== Schizosaccharomyces pombe SPAC24H6.08, Uncharacterized protein C24H6.08 ==

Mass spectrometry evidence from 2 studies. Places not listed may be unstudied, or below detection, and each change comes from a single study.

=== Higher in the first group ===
  thiamine (5 h, slp1 repression) vs 0 h — fission yeast p41-nmt1:slp1 cells grown in EMM — quantified only in 5 h thiamine (n=4)
  thiamine (6 h, slp1 repression) vs 0 h — fission yeast p41-nmt1:slp1 cells grown in EMM — quantified only in 6 h thiamine (n=4)
  phosphate-free medium for 4 h vs before starvation — Schizosaccharomyces pombe whole-cell lysates — 1.7x